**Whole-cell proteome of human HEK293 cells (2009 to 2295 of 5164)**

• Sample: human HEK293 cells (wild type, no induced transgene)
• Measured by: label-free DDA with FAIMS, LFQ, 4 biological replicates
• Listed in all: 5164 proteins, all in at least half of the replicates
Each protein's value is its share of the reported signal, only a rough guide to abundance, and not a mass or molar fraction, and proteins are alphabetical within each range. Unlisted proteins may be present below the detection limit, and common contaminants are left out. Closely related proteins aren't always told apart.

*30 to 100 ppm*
{"gene": "ACAA1", "description": "3-ketoacyl-CoA thiolase, peroxisomal"}
{"gene": "ACAD9", "description": "Complex I assembly factor ACAD9, mitochondrial"}
{"gene": "ACADSB", "description": "Short/branched chain specific acyl-CoA dehydrogenase, mitochondrial"}
{"gene": "ACADVL", "description": "Very long-chain specific acyl-CoA dehydrogenase, mitochondrial"}
{"gene": "ACP1", "description": "Low molecular weight phosphotyrosine protein phosphatase"}
{"gene": "ADD3", "description": "Gamma-adducin"}
{"gene": "AK6", "description": "Adenylate kinase isoenzyme 6"}
{"gene": "ALG5", "description": "Dolichyl-phosphate beta-glucosyltransferase"}
{"gene": "AMOT", "description": "Angiomotin"}
{"gene": "ANKRD28", "description": "Serine/threonine-protein phosphatase 6 regulatory ankyrin repeat subunit A"}
{"gene": "ARF6", "description": "ADP-ribosylation factor 6"}
{"gene": "ARHGAP1", "description": "Rho GTPase-activating protein 1"}
{"gene": "ARMC1", "description": "Armadillo repeat-containing protein 1"}
{"gene": "ARPC1B", "description": "Actin-related protein 2/3 complex subunit 1B"}
{"gene": "ARRDC1", "description": "Arrestin domain-containing protein 1"}
{"gene": "ATP5MG", "description": "ATP synthase F(0) complex subunit g, mitochondrial"}
{"gene": "ATP5PD", "description": "ATP synthase peripheral stalk subunit d, mitochondrial"}
{"gene": "ATP6AP1", "description": "V-type proton ATPase subunit S1"}
{"gene": "ATP6V0D1", "description": "V-type proton ATPase subunit d 1"}
{"gene": "ATP6V1D", "description": "V-type proton ATPase subunit D"}
{"gene": "ATP6V1E1", "description": "V-type proton ATPase subunit E 1"}
{"gene": "AURKB", "description": "Aurora kinase B"}
{"gene": "BRAT1", "description": "Integrator complex assembly factor BRAT1"}
{"gene": "C8orf33", "description": "UPF0488 protein C8orf33"}
{"gene": "CAB39", "description": "Calcium-binding protein 39"}
{"gene": "CBFB", "description": "Core-binding factor subunit beta"}
{"gene": "CC2D1A", "description": "Coiled-coil and C2 domain-containing protein 1A"}
{"gene": "CCDC25", "description": "Coiled-coil domain-containing protein 25"}
{"gene": "CCDC43", "description": "Coiled-coil domain-containing protein 43"}
{"gene": "CCNT1", "description": "Cyclin-T1"}
{"gene": "CD2AP", "description": "CD2-associated protein"}
{"gene": "CDC27", "description": "Cell division cycle protein 27 homolog"}
{"gene": "CDC40", "description": "Pre-mRNA-processing factor 17"}
{"gene": "CDK6", "description": "Cyclin-dependent kinase 6"}
{"gene": "CEBPZ", "description": "CCAAT/enhancer-binding protein zeta"}
{"gene": "CEP290", "description": "Centrosomal protein of 290 kDa"}
{"gene": "CEP76", "description": "Centrosomal protein of 76 kDa"}
{"gene": "CHAMP1", "description": "Chromosome alignment-maintaining phosphoprotein 1"}
{"gene": "CHD1", "description": "Chromodomain-helicase-DNA-binding protein 1"}
{"gene": "CHID1", "description": "Chitinase domain-containing protein 1"}
{"gene": "CIAO1", "description": "Probable cytosolic iron-sulfur protein assembly protein CIAO1"}
{"gene": "CIP2A", "description": "Protein CIP2A"}
{"gene": "CLTA", "description": "Clathrin light chain A"}
{"gene": "CLTB", "description": "Clathrin light chain B"}
{"gene": "CNOT10", "description": "CCR4-NOT transcription complex subunit 10"}
{"gene": "CORO7", "description": "Coronin-7"}
{"gene": "CPD", "description": "Carboxypeptidase D"}
{"gene": "CTNNB1", "description": "Catenin beta-1"}
{"gene": "CTSB", "description": "Cathepsin B"}
{"gene": "CTSC", "description": "Dipeptidyl peptidase 1"}
{"gene": "DBT", "description": "Lipoamide acyltransferase component of branched-chain alpha-keto acid dehydrogenase complex, mitochondrial"}
{"gene": "DCAF13", "description": "DDB1- and CUL4-associated factor 13"}
{"gene": "DCUN1D5", "description": "DCN1-like protein 5"}
{"gene": "DDX20", "description": "Probable ATP-dependent RNA helicase DDX20"}
{"gene": "DHX29", "description": "ATP-dependent RNA helicase DHX29"}
{"gene": "DHX36", "description": "ATP-dependent DNA/RNA helicase DHX36"}
{"gene": "DHX38", "description": "Pre-mRNA-splicing factor ATP-dependent RNA helicase PRP16"}
{"gene": "DHX40", "description": "Probable ATP-dependent RNA helicase DHX40"}
{"gene": "DIMT1", "description": "Dimethyladenosine transferase"}
{"gene": "DNAJB6", "description": "DnaJ homolog subfamily B member 6"}
{"gene": "DNTTIP2", "description": "Deoxynucleotidyltransferase terminal-interacting protein 2"}
{"gene": "DOP1B", "description": "Protein DOP1B"}
{"gene": "DPCD", "description": "Protein DPCD"}
{"gene": "DPH5", "description": "Diphthine methyl ester synthase"}
{"gene": "DPP9", "description": "Dipeptidyl peptidase 9"}
{"gene": "DRAP1", "description": "Dr1-associated corepressor"}
{"gene": "DTD1", "description": "D-aminoacyl-tRNA deacylase 1"}
{"gene": "EHD4", "description": "EH domain-containing protein 4"}
{"gene": "EIF1/EIF1B", "description": "Eukaryotic translation initiation factor 1"}
{"gene": "EIF4G3", "description": "Eukaryotic translation initiation factor 4 gamma 3"}
{"gene": "ELP3", "description": "Elongator complex protein 3"}
{"gene": "EPS15L1", "description": "Epidermal growth factor receptor substrate 15-like 1"}
{"gene": "EXOC4", "description": "Exocyst complex component 4"}
{"gene": "EXOSC3", "description": "Exosome complex component RRP40"}
{"gene": "EXOSC4", "description": "Exosome complex component RRP41"}
{"gene": "EXOSC5", "description": "Exosome complex component RRP46"}
{"gene": "EXOSC9", "description": "Exosome complex component RRP45"}
{"gene": "FAM3C", "description": "Protein FAM3C"}
{"gene": "FKBP2", "description": "Peptidyl-prolyl cis-trans isomerase FKBP2"}
{"gene": "FMR1", "description": "Fragile X messenger ribonucleoprotein 1"}
{"gene": "FSD1", "description": "Fibronectin type III and SPRY domain-containing protein 1"}
{"gene": "FTO", "description": "Alpha-ketoglutarate-dependent dioxygenase FTO"}
{"gene": "GATAD2A", "description": "Transcriptional repressor p66-alpha"}
{"gene": "GCDH", "description": "Glutaryl-CoA dehydrogenase, mitochondrial"}
{"gene": "GCLM", "description": "Glutamate--cysteine ligase regulatory subunit"}
{"gene": "GFM1", "description": "Elongation factor G, mitochondrial"}
{"gene": "GHITM", "description": "Growth hormone-inducible transmembrane protein"}
{"gene": "GLDC", "description": "Glycine dehydrogenase (decarboxylating), mitochondrial"}
{"gene": "GLMN", "description": "Glomulin"}
{"gene": "GNL1", "description": "Guanine nucleotide-binding protein-like 1"}
{"gene": "GOLGB1", "description": "Golgin subfamily B member 1"}
{"gene": "GOLIM4", "description": "Golgi integral membrane protein 4"}
{"gene": "GOSR1", "description": "Golgi SNAP receptor complex member 1"}
{"gene": "GPD2", "description": "Glycerol-3-phosphate dehydrogenase, mitochondrial"}
{"gene": "GTF2B", "description": "Transcription initiation factor IIB"}
{"gene": "GTPBP1", "description": "GTP-binding protein 1"}
{"gene": "H1-0", "description": "Histone H1.0"}
{"gene": "HACD2", "description": "Very-long-chain (3R)-3-hydroxyacyl-CoA dehydratase 2"}
{"gene": "HEATR1", "description": "HEAT repeat-containing protein 1"}
{"gene": "HEBP2", "description": "Heme-binding protein 2"}
{"gene": "HEXIM1", "description": "Protein HEXIM1"}
{"gene": "HK2", "description": "Hexokinase-2"}
{"gene": "ICMT", "description": "Protein-S-isoprenylcysteine O-methyltransferase"}
{"gene": "IDH3G", "description": "Isocitrate dehydrogenase [NAD] subunit gamma, mitochondrial"}
{"gene": "IGBP1", "description": "Immunoglobulin-binding protein 1"}
{"gene": "ILVBL", "description": "2-hydroxyacyl-CoA lyase 2"}
{"gene": "INTS14", "description": "Integrator complex subunit 14"}
{"gene": "INTS9", "description": "Integrator complex subunit 9"}
{"gene": "IST1", "description": "IST1 homolog"}
{"gene": "ITPK1", "description": "Inositol-tetrakisphosphate 1-kinase"}
{"gene": "ITPR3", "description": "Inositol 1,4,5-trisphosphate-gated calcium channel ITPR3"}
{"gene": "JAKMIP1", "description": "Janus kinase and microtubule-interacting protein 1"}
{"gene": "JMJD6", "description": "Bifunctional arginine demethylase and lysyl-hydroxylase JMJD6"}
{"gene": "KATNB1", "description": "Katanin p80 WD40 repeat-containing subunit B1"}
{"gene": "KIF2A", "description": "Kinesin-like protein KIF2A"}
{"gene": "KRI1", "description": "Protein KRI1 homolog"}
{"gene": "LIG3", "description": "DNA ligase 3"}
{"gene": "LIN28B", "description": "Protein lin-28 homolog B"}
{"gene": "LRBA", "description": "Lipopolysaccharide-responsive and beige-like anchor protein"}
{"gene": "LRRFIP1", "description": "Leucine-rich repeat flightless-interacting protein 1"}
{"gene": "LRWD1", "description": "Leucine-rich repeat and WD repeat-containing protein 1"}
{"gene": "LTN1", "description": "E3 ubiquitin-protein ligase listerin"}
{"gene": "LZIC", "description": "Protein LZIC"}
{"gene": "MANF", "description": "Mesencephalic astrocyte-derived neurotrophic factor"}
{"gene": "MAP1S", "description": "Microtubule-associated protein 1S"}
{"gene": "MAPK14", "description": "Mitogen-activated protein kinase 14"}
{"gene": "MAPK3", "description": "Mitogen-activated protein kinase 3"}
{"gene": "MAPK9", "description": "Mitogen-activated protein kinase 9"}
{"gene": "MAVS", "description": "Mitochondrial antiviral-signaling protein"}
{"gene": "MFAP1", "description": "Microfibrillar-associated protein 1"}
{"gene": "MIOS", "description": "GATOR2 complex protein MIOS"}
{"gene": "MKRN2", "description": "E3 ubiquitin-protein ligase makorin-2"}
{"gene": "MMAB", "description": "Corrinoid adenosyltransferase MMAB"}
{"gene": "MON2", "description": "Protein MON2 homolog"}
{"gene": "MPDU1", "description": "Mannose-P-dolichol utilization defect 1 protein"}
{"gene": "MRFAP1", "description": "MORF4 family-associated protein 1"}
{"gene": "MRPL11", "description": "Large ribosomal subunit protein uL11m"}
{"gene": "MRPL14", "description": "Large ribosomal subunit protein uL14m"}
{"gene": "MRPL18", "description": "Large ribosomal subunit protein uL18m"}
{"gene": "MRPL3", "description": "Large ribosomal subunit protein uL3m"}
{"gene": "MRPL37", "description": "Large ribosomal subunit protein mL37"}
{"gene": "MRPL39", "description": "Large ribosomal subunit protein mL39"}
{"gene": "MRPS11", "description": "Small ribosomal subunit protein uS11m"}
{"gene": "MRPS2", "description": "Small ribosomal subunit protein uS2m"}
{"gene": "MRPS31", "description": "Small ribosomal subunit protein mS31"}
{"gene": "MTARC1", "description": "Mitochondrial amidoxime-reducing component 1"}
{"gene": "MTCH1", "description": "Mitochondrial carrier homolog 1"}
{"gene": "MVD", "description": "Diphosphomevalonate decarboxylase"}
{"gene": "MYO1B", "description": "Unconventional myosin-Ib"}
{"gene": "NCOA5", "description": "Nuclear receptor coactivator 5"}
{"gene": "NCOR1", "description": "Nuclear receptor corepressor 1"}
{"gene": "NDUFA10", "description": "NADH dehydrogenase [ubiquinone] 1 alpha subcomplex subunit 10, mitochondrial"}
{"gene": "NDUFA8", "description": "NADH dehydrogenase [ubiquinone] 1 alpha subcomplex subunit 8"}
{"gene": "NDUFS7", "description": "NADH dehydrogenase [ubiquinone] iron-sulfur protein 7, mitochondrial"}
{"gene": "NELFCD", "description": "Negative elongation factor C/D"}
{"gene": "NGDN", "description": "Neuroguidin"}
{"gene": "NME4", "description": "Nucleoside diphosphate kinase, mitochondrial"}
{"gene": "NOL11", "description": "Nucleolar protein 11"}
{"gene": "NOL9", "description": "Polynucleotide 5'-hydroxyl-kinase NOL9"}
{"gene": "NOPCHAP1", "description": "NOP protein chaperone 1"}
{"gene": "NPLOC4", "description": "Nuclear protein localization protein 4 homolog"}
{"gene": "NSDHL", "description": "Sterol-4-alpha-carboxylate 3-dehydrogenase, decarboxylating"}
{"gene": "NUDT21", "description": "Cleavage and polyadenylation specificity factor subunit 5"}
{"gene": "NUDT3", "description": "Diphosphoinositol polyphosphate phosphohydrolase 1"}
{"gene": "NUFIP2", "description": "FMR1-interacting protein NUFIP2"}
{"gene": "NUP188", "description": "Nucleoporin NUP188"}
{"gene": "NUP214", "description": "Nuclear pore complex protein Nup214"}
{"gene": "ORC2", "description": "Origin recognition complex subunit 2"}
{"gene": "ORC3", "description": "Origin recognition complex subunit 3"}
{"gene": "OSGEP", "description": "tRNA N6-adenosine threonylcarbamoyltransferase"}
{"gene": "PAK4", "description": "Serine/threonine-protein kinase PAK 4"}
{"gene": "PAWR", "description": "PRKC apoptosis WT1 regulator protein"}
{"gene": "PCDH7", "description": "Protocadherin-7"}
{"gene": "PCGF6", "description": "Polycomb group RING finger protein 6"}
{"gene": "PCM1", "description": "Pericentriolar material 1 protein"}
{"gene": "PCYOX1L", "description": "Prenylcysteine oxidase 1-like"}
{"gene": "PEA15", "description": "Astrocytic phosphoprotein PEA-15"}
{"gene": "PGRMC2", "description": "Membrane-associated progesterone receptor component 2"}
{"gene": "PHAX", "description": "Phosphorylated adapter RNA export protein"}
{"gene": "PHKA1", "description": "Phosphorylase b kinase regulatory subunit alpha, skeletal muscle isoform"}
{"gene": "PICALM", "description": "Phosphatidylinositol-binding clathrin assembly protein"}
{"gene": "PLCH1/PLCH2", "description": "1-phosphatidylinositol 4,5-bisphosphate phosphodiesterase eta-1"}
{"gene": "PLIN3", "description": "Perilipin-3"}
{"gene": "PLPBP", "description": "Pyridoxal phosphate homeostasis protein"}
{"gene": "PLXNA2", "description": "Plexin-A2"}
{"gene": "PODXL", "description": "Podocalyxin"}
{"gene": "POLE", "description": "DNA polymerase epsilon catalytic subunit A"}
{"gene": "POLE3", "description": "DNA polymerase epsilon subunit 3"}
{"gene": "POLR1G", "description": "DNA-directed RNA polymerase I subunit RPA34"}
{"gene": "POLR2A", "description": "DNA-directed RNA polymerase II subunit RPB1"}
{"gene": "POP1", "description": "Ribonucleases P/MRP protein subunit POP1"}
{"gene": "PPM1F", "description": "Protein phosphatase 1F"}
{"gene": "PPP4R2", "description": "Serine/threonine-protein phosphatase 4 regulatory subunit 2"}
{"gene": "PPT1", "description": "Palmitoyl-protein thioesterase 1"}
{"gene": "PRCP", "description": "Lysosomal Pro-X carboxypeptidase"}
{"gene": "PRIM1", "description": "DNA primase small subunit"}
{"gene": "PRKAA1", "description": "5'-AMP-activated protein kinase catalytic subunit alpha-1"}
{"gene": "PRKD2", "description": "Serine/threonine-protein kinase D2"}
{"gene": "PRPF4", "description": "U4/U6 small nuclear ribonucleoprotein Prp4"}
{"gene": "PRRC1", "description": "Protein PRRC1"}
{"gene": "PSME4", "description": "Proteasome activator complex subunit 4"}
{"gene": "PTBP2", "description": "Polypyrimidine tract-binding protein 2"}
{"gene": "PTGFRN", "description": "Prostaglandin F2 receptor negative regulator"}
{"gene": "PTRH2", "description": "Peptidyl-tRNA hydrolase 2, mitochondrial"}
{"gene": "PUM1", "description": "Pumilio homolog 1"}
{"gene": "PURA", "description": "Transcriptional activator protein Pur-alpha"}
{"gene": "PYCR1", "description": "Pyrroline-5-carboxylate reductase 1, mitochondrial"}
{"gene": "PYM1", "description": "Partner of Y14 and mago"}
{"gene": "QRICH1", "description": "Transcriptional regulator QRICH1"}
{"gene": "RABGGTB", "description": "Geranylgeranyl transferase type-2 subunit beta"}
{"gene": "RACGAP1", "description": "Rac GTPase-activating protein 1"}
{"gene": "RANBP9", "description": "Ran-binding protein 9"}
{"gene": "RAP2C", "description": "Ras-related protein Rap-2c"}
{"gene": "RBM34", "description": "RNA-binding protein 34"}
{"gene": "RMDN3", "description": "Regulator of microtubule dynamics protein 3"}
{"gene": "RPRD1B", "description": "Regulation of nuclear pre-mRNA domain-containing protein 1B"}
{"gene": "RTN3", "description": "Reticulon-3"}
{"gene": "RUFY1", "description": "RUN and FYVE domain-containing protein 1"}
{"gene": "SAFB2", "description": "Scaffold attachment factor B2"}
{"gene": "SAMD4B", "description": "Protein Smaug homolog 2"}
{"gene": "SAR1B", "description": "Small COPII coat GTPase SAR1B"}
{"gene": "SATB2", "description": "DNA-binding protein SATB2"}
{"gene": "SCARB2", "description": "Lysosome membrane protein 2"}
{"gene": "SCYL2", "description": "SCY1-like protein 2"}
{"gene": "SDE2", "description": "Splicing regulator SDE2"}
{"gene": "SDF4", "description": "45 kDa calcium-binding protein"}
{"gene": "SEC11A", "description": "Signal peptidase complex catalytic subunit SEC11A"}
{"gene": "SEC16A", "description": "Protein transport protein Sec16A"}
{"gene": "SEC24C", "description": "Protein transport protein Sec24C"}
{"gene": "SEC24D", "description": "Protein transport protein Sec24D"}
{"gene": "SERPINB1", "description": "Leukocyte elastase inhibitor"}
{"gene": "SIGMAR1", "description": "Sigma non-opioid intracellular receptor 1"}
{"gene": "SLC12A2", "description": "Solute carrier family 12 member 2"}
{"gene": "SLC7A5", "description": "Large neutral amino acids transporter small subunit 1"}
{"gene": "SLFN11", "description": "Schlafen family member 11"}
{"gene": "SMAP", "description": "Small acidic protein"}
{"gene": "SMAP1", "description": "Stromal membrane-associated protein 1"}
{"gene": "SMARCE1", "description": "SWI/SNF-related matrix-associated actin-dependent regulator of chromatin subfamily E member 1"}
{"gene": "SMNDC1", "description": "Survival of motor neuron-related-splicing factor 30"}
{"gene": "SNX12", "description": "Sorting nexin-12"}
{"gene": "SQSTM1", "description": "Sequestosome-1"}
{"gene": "SRBD1", "description": "S1 RNA-binding domain-containing protein 1"}
{"gene": "SRSF11", "description": "Serine/arginine-rich splicing factor 11"}
{"gene": "STARD9", "description": "StAR-related lipid transfer protein 9"}
{"gene": "SUPT4H1", "description": "Transcription elongation factor SPT4"}
{"gene": "SUPV3L1", "description": "ATP-dependent RNA helicase SUPV3L1, mitochondrial"}
{"gene": "SYMPK", "description": "Symplekin"}
{"gene": "TBL2", "description": "Transducin beta-like protein 2"}
{"gene": "TELO2", "description": "Telomere length regulation protein TEL2 homolog"}
{"gene": "TERF2IP", "description": "Telomeric repeat-binding factor 2-interacting protein 1"}
{"gene": "TEX30", "description": "Testis-expressed protein 30"}
{"gene": "TFCP2", "description": "Alpha-globin transcription factor CP2"}
{"gene": "THOC5", "description": "THO complex subunit 5"}
{"gene": "THOC6", "description": "THO complex subunit 6"}
{"gene": "THOC7", "description": "THO complex subunit 7"}
{"gene": "TIMELESS", "description": "Protein timeless homolog"}
{"gene": "TIMM29", "description": "Mitochondrial import inner membrane translocase subunit Tim29"}
{"gene": "TK1", "description": "Thymidine kinase, cytosolic"}
{"gene": "TMED1", "description": "Transmembrane emp24 domain-containing protein 1"}
{"gene": "TMEM70", "description": "Transmembrane protein 70, mitochondrial"}
{"gene": "TMF1", "description": "TATA element modulatory factor"}
{"gene": "TOR1AIP2", "description": "Torsin-1A-interacting protein 2"}
{"gene": "TRIM65", "description": "E3 ubiquitin-protein ligase TRIM65"}
{"gene": "TRMT2A", "description": "tRNA (uracil-5-)-methyltransferase homolog A"}
{"gene": "TRUB1", "description": "Pseudouridylate synthase TRUB1"}
{"gene": "TSG101", "description": "Tumor susceptibility gene 101 protein"}
{"gene": "TUBGCP2", "description": "Gamma-tubulin complex component 2"}
{"gene": "TWF2", "description": "Twinfilin-2"}
{"gene": "UBE2H", "description": "Ubiquitin-conjugating enzyme E2 H"}
{"gene": "UBLCP1", "description": "Ubiquitin-like domain-containing CTD phosphatase 1"}
{"gene": "UBP1", "description": "Upstream-binding protein 1"}
{"gene": "UBQLN1", "description": "Ubiquilin-1"}
{"gene": "UFL1", "description": "E3 UFM1-protein ligase 1"}
{"gene": "UNC119B", "description": "Protein unc-119 homolog B"}
{"gene": "USP11", "description": "Ubiquitin carboxyl-terminal hydrolase 11"}
{"gene": "UTP14A", "description": "U3 small nucleolar RNA-associated protein 14 homolog A"}
{"gene": "UTP3", "description": "Something about silencing protein 10"}
{"gene": "UTP4", "description": "U3 small nucleolar RNA-associated protein 4 homolog"}
{"gene": "VPS16", "description": "Vacuolar protein sorting-associated protein 16 homolog"}
{"gene": "VPS4B", "description": "Vacuolar protein sorting-associated protein 4B"}
{"gene": "WDR45B", "description": "WD repeat domain phosphoinositide-interacting protein 3"}
{"gene": "WDR70", "description": "WD repeat-containing protein 70"}
{"gene": "XAB2", "description": "Pre-mRNA-splicing factor SYF1"}
{"gene": "ZCCHC3", "description": "Zinc finger CCHC domain-containing protein 3"}
{"gene": "ZMYND8", "description": "MYND-type zinc finger-containing chromatin reader ZMYND8"}
{"gene": "ZNF512", "description": "Zinc finger protein 512"}
{"gene": "ZNF598", "description": "E3 ubiquitin-protein ligase ZNF598"}